Transketolase-1, chloroplastic (TKL-1), Arabidopsis thaliana

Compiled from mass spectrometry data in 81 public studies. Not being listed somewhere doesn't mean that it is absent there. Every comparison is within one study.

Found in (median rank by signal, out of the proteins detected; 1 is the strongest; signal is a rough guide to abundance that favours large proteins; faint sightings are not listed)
- whole plant; no. 13 of 4600 (5 studies, 11 to 2000)
- leaf epidermis; no. 16 of 3700 (1 study)
- leaf epidermis (Arabidopsis thaliana with Fusarium graminearum); no. 16 of 3600 (1 study)
- cell suspension culture; no. 19 of 4800 (1 study)
- rosette; no. 15 of 2500 (5 studies, 6 to 39)
- seedling (Arabidopsis thaliana with Actinacidiphila cocklensis); no. 15 of 2400 (1 study)
- seedling (Arabidopsis thaliana with Actinacidiphila bryophytorum); no. 16 of 2400 (1 study)
- shoot; no. 25 of 4400 (5 studies, 12 to 41)
- seedling; no. 24 of 3800 (20 studies, middle half 16 to 45)
- leaf; no. 21 of 2100 (17 studies, middle half 15 to 29)
- mature pollen; no. 140 of 3700 (1 study)
- root; no. 170 of 5700 (6 studies, 45 to 630)
- cultured cells; no. 160 of 3500 (3 studies, 12 to 230)
- seed; no. 180 of 1400 (3 studies, 120 to 250)
- dry seed; no. 260 of 2800 (1 study)
- leaf trichomes; no. 290 of 940 (1 study)
- embryo; no. 410 of 1900 (1 study)

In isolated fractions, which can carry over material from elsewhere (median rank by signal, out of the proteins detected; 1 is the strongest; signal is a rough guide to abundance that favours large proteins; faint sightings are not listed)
- leaf, apoplastic fluid; no. 7 of 1300 (1 study)
- leaf, ammonium sulfate fraction; no. 11 of 1300 (1 study)
- cotyledon, soluble fraction; no. 14 of 1800 (1 study)
- leaf, chloroplasts; no. 17 of 1400 (1 study)
- cell suspension culture, soluble fraction; no. 46 of 6000 (1 study)
- hypocotyl, cytosol; no. 39 of 2900 (1 study)
- leaf, membranes; no. 42 of 2000 (2 studies, 38 to 45)
- leaf, cell wall; no. 50 of 2300 (1 study)
- leaf nuclei, nuclear extract; no. 60 of 1600 (1 study)
- seed, polysomes; no. 160 of 5300 (1 study)
- leaf apoplast, apoplastic fluid; no. 88 of 1400 (2 studies, 64 to 110)
- leaf apoplast, apoplastic fluid (Arabidopsis thaliana with Albugo laibachii); no. 120 of 2000 (1 study)
- hypocotyl, membranes; no. 84 of 910 (1 study)
- seed, monosomes; no. 230 of 6300 (1 study)
- leaf, Golgi apparatus; no. 100 of 730 (1 study)
- inflorescence, nuclei-enriched extract; no. 230 of 3200 (1 study)
- leaf apoplast, apoplastic fluid (Arabidopsis thaliana with Albugo candida); no. 240 of 2000 (1 study)
- leaf, thylakoid membranes; no. 170 of 1100 (1 study)
- shoot, thylakoids; no. 330 of 2600 (1 study)
- rosette, apoplast; no. 190 of 820 (1 study)

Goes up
- YFP-AFP2 overexpression vs Col-0 wild type — dry seeds of Arabidopsis thaliana — 1.6-fold (n=3)
- YFP-AFP2 overexpression vs dwa1 dwa2 double mutant, both in dwa1 dwa2 background — dry seeds of Arabidopsis thaliana — 1.8-fold (n=3)
- 72 h vs 48 h after imbibition — seeds of Arabidopsis thaliana Col-0 — 1.7-fold (n=3)
- 12 h white light vs 0 h (etiolated) — whole seedlings of Arabidopsis thaliana Col-0 grown 3 days in the dark — 1.6-fold (n=3)
- 24 h white light vs 0 h (etiolated) — whole seedlings of Arabidopsis thaliana Col-0 grown 3 days in the dark — 3.3-fold (n=3)
- 48 h white light vs 0 h (etiolated) — whole seedlings of Arabidopsis thaliana Col-0 grown 3 days in the dark — 4.5-fold (n=3)
- 72 h white light vs 0 h (etiolated) — whole seedlings of Arabidopsis thaliana Col-0 grown 3 days in the dark — 7.3-fold (n=3)
- 96 h white light vs 0 h (etiolated) — whole seedlings of Arabidopsis thaliana Col-0 grown 3 days in the dark — 7.6-fold (n=3)
- light-grown vs dark-grown — Arabidopsis thaliana cell suspension cultures — 1.6-fold (n=4)

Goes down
- phosphate vs phosphate-starved — Arabidopsis thaliana suspension cell cultures — 1.8-fold (n=4)
- gun1-101 clpc1 double mutant (20 days) vs wild type (11 days) — seedlings of Arabidopsis thaliana Col-0 — 2.1-fold (n=3)
- bpg2 mutant with heterozygous uS10c deletion vs wild type — 3-day-old Arabidopsis thaliana seedlings — 1.9-fold (n=3)
- lincomycin vs untreated, in Col-0 — 6-day-old Arabidopsis thaliana Col-0 seedlings — 5.1-fold (n=3)
- lincomycin vs untreated, in gun1-102 mutant — 6-day-old Arabidopsis thaliana gun1-102 mutant seedlings — 4.4-fold (n=3)
- var1-1 mutant vs wild type, under cold stress at 12 °C — whole Arabidopsis thaliana plants — 2-fold (n=3)
- nitrogen starvation vs control with nitrogen — Arabidopsis thaliana Col-0 plants — 1.6-fold (n=4)
- nitrogen starvation vs control with nitrogen, in atg5 knockout — Arabidopsis thaliana plants — 2-fold (n=4)
- nitrogen starvation vs control with nitrogen, in atg7 knockout — Arabidopsis thaliana plants — 2.2-fold (n=4)
- nitrogen starvation vs control with nitrogen, in atg8 nine-gene mutant — Arabidopsis thaliana plants — 2-fold (n=4)

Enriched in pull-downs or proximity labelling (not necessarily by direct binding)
- SWP73A-YFP pull-down vs YFP-only control — anti-GFP pull-downs from three-week-old Arabidopsis thaliana plants — 3.6-fold (n=6)
- SWP73B-YFP pull-down vs YFP-only control — anti-GFP pull-downs from three-week-old Arabidopsis thaliana plants — 3-fold (n=6)
- Turbo-FMT pull-down vs Turbo-YFP pull-down — streptavidin pull-downs of biotinylated proteins from Arabidopsis thaliana seedlings — 3.8-fold (n=3)

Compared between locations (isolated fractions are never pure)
- purified trichomes vs trichome-depleted leaf — Arabidopsis thaliana — 11-fold lower (n=4)